# erlin2 (Erlin-2), Danio rerio

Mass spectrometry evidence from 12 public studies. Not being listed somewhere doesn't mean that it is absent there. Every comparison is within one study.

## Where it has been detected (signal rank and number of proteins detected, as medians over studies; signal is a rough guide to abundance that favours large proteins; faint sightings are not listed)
* sperm — no. 970 of 4700 (1 study)
* retina — no. 530 of 1300 (1 study)
* embryo — no. 1400 of 5700 (2 studies, 310 to 2500)
* brain — no. 550 of 800 (1 study)
* eye — no. 1000 of 2700 (1 study)
* testis — no. 650 of 1100 (1 study)
* larva — no. 1800 of 6000 (1 study)
* liver — no. 2000 of 5200 (1 study)
* PAC2 cells — no. 2400 of 6400 (1 study)
* atrium — no. 2500 of 5300 (1 study)
* larval trunk — no. 2800 of 5700 (1 study)
* ventricle — no. 3000 of 5000 (1 study)

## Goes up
* day 14 (stationary phase) vs day 8 (exponential phase) — zebrafish PAC2 embryonic cell line cultured cells — 1.8-fold (n=4)
* day 28 (late stationary phase) vs day 4 (early exponential phase) — zebrafish PAC2 embryonic cell line cultured cells — 4.2-fold (n=3)
* day 18 (early stationary phase) vs day 7 (mid-exponential phase) — zebrafish PAC2 embryonic cell line cultured cells — 3.3-fold (n=3)

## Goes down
* bbs1 knockout vs wild type — whole eyes of adult zebrafish — 2.4-fold (n=4)